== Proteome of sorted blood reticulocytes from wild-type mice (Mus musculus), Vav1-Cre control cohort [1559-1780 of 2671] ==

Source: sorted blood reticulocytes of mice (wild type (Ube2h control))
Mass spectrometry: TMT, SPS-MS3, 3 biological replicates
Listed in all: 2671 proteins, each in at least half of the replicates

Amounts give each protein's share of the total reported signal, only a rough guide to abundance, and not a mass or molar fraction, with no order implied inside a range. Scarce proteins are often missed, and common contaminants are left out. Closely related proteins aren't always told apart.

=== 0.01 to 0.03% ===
Aak1 (AP2-associated protein kinase 1)
Abca3 (Phospholipid-transporting ATPase ABCA3)
Abcb4 (Phosphatidylcholine translocator ABCB4)
Abraxas2 (BRISC complex subunit Abraxas 2)
Acot7 (Cytosolic acyl coenzyme A thioester hydrolase)
Acsl5 (Long-chain-fatty-acid--CoA ligase 5)
Acss2 (Propionate--CoA ligase)
Ahcyl1 (S-adenosylhomocysteine hydrolase-like protein 1)
Ahsp (Alpha-hemoglobin-stabilizing protein)
Akt2 (RAC-beta serine/threonine-protein kinase)
Anp32e (Acidic leucine-rich nuclear phosphoprotein 32 family member E)
Ap4e1 (AP-4 complex subunit epsilon-1)
Apol8 (Apolipoprotein L 8)
Asb1 (Ankyrin repeat and SOCS box protein 1)
Atg4b (Cysteine protease)
Atg9a (Autophagy-related protein 9)
Atp11b (Phospholipid-transporting ATPase IF)
Atp1b3 (Sodium/potassium-transporting ATPase subunit beta-3)
Atp6v0c (V-type proton ATPase 16 kDa proteolipid subunit c)
Atp6v1d (V-type proton ATPase subunit D)
Bccip (BRCA2 and CDKN1A-interacting protein)
Bdh1 (D-beta-hydroxybutyrate dehydrogenase, mitochondrial)
Cd2ap (CD2-associated protein)
Celf2 (CUGBP Elav-like family member 2)
Cep250 (Centrosome-associated protein CEP250)
Clcn7 (Chloride channel protein)
Cops8 (COP9 signalosome complex subunit 8)
Crot (Peroxisomal carnitine O-octanoyltransferase)
Cyrib (CYFIP-related Rac1 interactor B)
Dbr1 (Lariat debranching enzyme)
Ddx3y (ATP-dependent RNA helicase DDX3Y)
Dhx30 (ATP-dependent RNA helicase DHX30)
Dnaja3 (DnaJ homolog subfamily A member 3, mitochondrial)
Dph7 (Diphthine methyltransferase)
Elavl1 (ELAV-like protein 1)
Elmod2 (ELMO domain-containing protein 2)
Eny2 (Transcription and mRNA export factor ENY2)
Epb41l2 (Band 4.1-like protein 2)
Esyt2 (Extended synaptotagmin-2)
Fam210b (Protein FAM210B, mitochondrial)
Fbxo42 (F-box only protein 42)
Fdps (Farnesyl pyrophosphate synthase)
Fig4 (Polyphosphoinositide phosphatase)
Flot2 (Flotillin-2)
Ftl1 (Ferritin)
Fxr2 (Fragile X mental retardation syndrome-related protein 2)
Gid8 (Glucose-induced degradation protein 8 homolog)
Got1 (Aspartate aminotransferase, cytoplasmic)
Grhpr (Glyoxylate reductase/hydroxypyruvate reductase)
Gstz1 (Maleylacetoacetate isomerase)
H1-2 (Histone H1.2)
Hace1 (E3 ubiquitin-protein ligase HACE1)
Hdgf (Hepatoma-derived growth factor)
Hspbp1 (Hsp70-binding protein 1)
Hyou1 (Hypoxia up-regulated protein 1)
Iah1 (Isoamyl acetate-hydrolyzing esterase 1 homolog)
Idh3b (Isocitrate dehydrogenase)
Ireb2 (Iron-responsive element-binding protein 2)
Kcnab2 (K(+) channel subunit beta-2)
Klc4 (Kinesin light chain 4)
Kpna3 (Importin subunit alpha-4)
Lman2 (Vesicular integral-membrane protein VIP36)
Lmna (Prelamin-A/C)
Lsm12 (Protein LSM12)
Lsm2 (U6 snRNA-associated Sm-like protein LSm2)
Mapk10 (Mitogen-activated protein kinase)
Mkln1 (Muskelin)
Mtco2 (Cytochrome c oxidase subunit 2)
Mylk3 (Myosin light chain kinase 3)
Naxd (ATP-dependent (S)-NAD(P)H-hydrate dehydratase)
Ndufs4 (NADH dehydrogenase [ubiquinone] iron-sulfur protein 4, mitochondrial)
Nedd4l (HECT-type E3 ubiquitin transferase)
Nptn (Neuroplastin)
Nubp1 (Cytosolic Fe-S cluster assembly factor NUBP1)
Nudcd1 (NudC domain-containing protein 1)
Nudcd2 (NudC domain-containing protein 2)
Pcca (Propionyl-CoA carboxylase alpha chain, mitochondrial)
Pfdn1 (Prefoldin 1)
Pgam5 (Serine/threonine-protein phosphatase PGAM5, mitochondrial)
Pheta2 (Sesquipedalian-2)
Pik3c3 (Phosphatidylinositol 3-kinase catalytic subunit type 3)
Pikfyve (1-phosphatidylinositol 3-phosphate 5-kinase)
Pin1 (Peptidyl-prolyl cis-trans isomerase NIMA-interacting 1)
Pin4 (Peptidyl-prolyl cis-trans isomerase NIMA-interacting 4)
Pithd1 (PITH domain-containing protein 1)
Plgrkt (Plasminogen receptor (KT))
Prdx5 (Peroxiredoxin-5, mitochondrial)
Prrc1 (Protein PRRC1)
Psmg1 (Proteasome assembly chaperone 1)
Pwp1 (Periodic tryptophan protein 1 homolog)
Rab3gap1 (Rab3 GTPase-activating protein catalytic subunit)
Rab4b (Ras-related protein Rab-4B)
Rab8b (Ras-related protein Rab-8B)
Ranbp10 (Ran-binding protein 10)
Retreg2 (Reticulophagy regulator 2)
Rhag (Ammonium transporter Rh type A)
Rhd (Blood group Rh(D) polypeptide)
Rps6kb2 (Ribosomal protein S6 kinase beta-2)
Rwdd1 (RWD domain-containing protein 1)
Rwdd4 (RWD domain-containing protein 4)
Sbf1 (Myotubularin-related protein 5)
Sdsl (Serine dehydratase-like)
Sec23a (Protein transport protein Sec23A)
Setd3 (Actin-histidine N-methyltransferase)
Sf1 (Splicing factor 1)
Sh3tc2 (SH3 domain and tetratricopeptide repeat-containing protein 2)
Slc25a51 (Mitochondrial nicotinamide adenine dinucleotide transporter SLC25A51)
Smc3 (Structural maintenance of chromosomes protein 3)
Sod1 (Superoxide dismutase [Cu-Zn])
Srpk1 (SRSF protein kinase 1)
Srprb (Signal recognition particle receptor subunit beta)
Ssna1 (Microtubule nucleation factor SSNA1)
Stk38 (Serine/threonine-protein kinase 38)
Strn (Striatin)
Suclg1 (Succinate--CoA ligase [ADP/GDP-forming] subunit alpha, mitochondrial)
Syap1 (Synapse-associated protein 1)
Tango2 (Transport and Golgi organization 2 homolog)
Tent5c (Terminal nucleotidyltransferase 5C)
Them6 (Protein THEM6)
Tnpo3 (Transportin-3)
Tomm34 (Mitochondrial import receptor subunit TOM34)
Tpcn1 (Two pore calcium channel protein 1)
Trappc3 (Trafficking protein particle complex subunit 3)
Trip13 (Pachytene checkpoint protein 2 homolog)
Trpv2 (Transient receptor potential cation channel subfamily V member 2)
Tspan8 (Tetraspanin-8)
Tubg1 (Tubulin gamma-1 chain)
Tubgcp5 (Gamma-tubulin complex component 5)
Uba3 (NEDD8-activating enzyme E1 catalytic subunit)
Ube2b (Ubiquitin-conjugating enzyme E2 B)
Ube3c (Ubiquitin-protein ligase E3C)

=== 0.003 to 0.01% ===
Aacs (Acetoacetyl-CoA synthetase)
Acbd3 (Golgi resident protein GCP60)
Afmid (Kynurenine formamidase)
AK157302 (cDNA sequence AK157302)
Anxa11 (Annexin A11)
Apoa1 (Apolipoprotein A-I)
Arl6ip5 (PRA1 family protein 3)
Atp5f1e (ATP synthase F(1) complex subunit epsilon, mitochondrial)
Atp5mg (ATP synthase F(0) complex subunit g, mitochondrial)
Braf (Serine/threonine-protein kinase B-raf)
Capns1 (Calpain small subunit 1)
Ccdc43 (Coiled-coil domain-containing protein 43)
Clpx (ATP-dependent clpX-like chaperone, mitochondrial)
Copg2 (Coatomer subunit gamma-2)
Coq9 (Ubiquinone biosynthesis protein COQ9, mitochondrial)
Csnk1a1 (Casein kinase I isoform alpha)
Ctse (Cathepsin E)
Dazap1 (DAZ-associated protein 1)
Dcp1a (mRNA-decapping enzyme 1A)
Ddost (Dolichyl-diphosphooligosaccharide--protein glycosyltransferase 48 kDa subunit)
Dpp8 (Dipeptidyl peptidase 8)
Dpp9 (Dipeptidyl peptidase 9)
Eefsec (Selenocysteine-specific elongation factor)
Efr3a (Protein EFR3 homolog A)
Eif2b5 (Translation initiation factor eIF2B subunit epsilon)
Epg5 (Ectopic P granules protein 5 homolog)
Exosc1 (Exosome complex component CSL4)
Fhip2a (FHF complex subunit HOOK interacting protein 2A)
Ggct (Gamma-glutamylcyclotransferase)
Gmds (GDP-mannose 4,6 dehydratase)
H1-5 (Histone H1.5)
H4c1 (Histone H4)
Hadh (Hydroxyacyl-coenzyme A dehydrogenase, mitochondrial)
Htatip2 (Oxidoreductase HTATIP2)
Ighg2c (Immunoglobulin heavy constant gamma 2C)
Isca2 (Iron-sulfur cluster assembly 2 homolog, mitochondrial)
Jmy (Junction-mediating and -regulatory protein)
Kpna6 (Importin subunit alpha-7)
Limd1 (LIM domain-containing protein 1)
Lpcat3 (Lysophospholipid acyltransferase 5)
M6pr (Cation-dependent mannose-6-phosphate receptor)
Mark2 (Serine/threonine-protein kinase MARK2)
Mark3 (Non-specific serine/threonine protein kinase)
Mat2b (Methionine adenosyltransferase 2 subunit beta)
Mettl27 (Methyltransferase-like 27)
Mib1 (E3 ubiquitin-protein ligase MIB1)
Mocs3 (Adenylyltransferase and sulfurtransferase MOCS3)
Msi2 (RNA-binding protein Musashi homolog 2)
Mtpn (Myotrophin)
Myl9 (Myosin regulatory light polypeptide 9)
Ncbp1 (Nuclear cap-binding protein subunit 1)
Nckap1 (Nck-associated protein 1)
Ndufa12 (NADH dehydrogenase [ubiquinone] 1 alpha subcomplex subunit 12)
Ndufa2 (NADH dehydrogenase [ubiquinone] 1 alpha subcomplex subunit 2)
Ndufb9 (NADH dehydrogenase [ubiquinone] 1 beta subcomplex subunit 9)
Nup205 (Nucleoporin 205)
Oga (Protein O-GlcNAcase)
Pafah1b3 (Platelet-activating factor acetylhydrolase IB subunit alpha1)
Paip2 (Polyadenylate-binding protein-interacting protein 2)
Pde12 (2',5'-phosphodiesterase 12)
Pde4d (Phosphodiesterase)
Pdia2 (Protein disulfide-isomerase A2)
Pdk3 ([Pyruvate dehydrogenase (acetyl-transferring)] kinase isozyme 3, mitochondrial)
Pef1 (Peflin)
Rabep1 (Rab GTPase-binding effector protein 1)
Rhot1 (Mitochondrial Rho GTPase 1)
Sarg (Specifically androgen-regulated gene protein)
Sfpq (Splicing factor, proline- and glutamine-rich)
Slc25a11 (Mitochondrial 2-oxoglutarate/malate carrier protein)
Slc25a24 (Mitochondrial adenyl nucleotide antiporter SLC25A24)
Slc38a5 (Sodium-coupled neutral amino acid transporter 5)
Snx27 (Sorting nexin-27)
Sra1 (Steroid receptor RNA activator 1)
Strn3 (Striatin-3)
Tbc1d2b (TBC1 domain family member 2B)
Telo2 (Telomere length regulation protein TEL2 homolog)
Tial1 (Nucleolysin TIAR)
Timm50 (Mitochondrial import inner membrane translocase subunit TIM50)
Tjp1 (Tight junction protein 1)
Trim12c (Tripartite motif-containing 12C)
Trim25 (E3 ubiquitin/ISG15 ligase TRIM25)
Trmt112 (Multifunctional methyltransferase subunit TRM112-like protein)
Tsc22d2 (TSC22 domain family protein 2)
Tubgcp6 (Gamma-tubulin complex component 6)
Txndc17 (Thioredoxin domain-containing protein 17)
Ube2e3 (Ubiquitin-conjugating enzyme E2 E3)
Uqcr10 (Cytochrome b-c1 complex subunit 9)
Vps26a (Vacuolar protein sorting-associated protein 26A)
Vps45 (Vacuolar protein sorting-associated protein 45)
Vps4b (Vacuolar protein sorting-associated protein 4B)
Xpot (Exportin-T)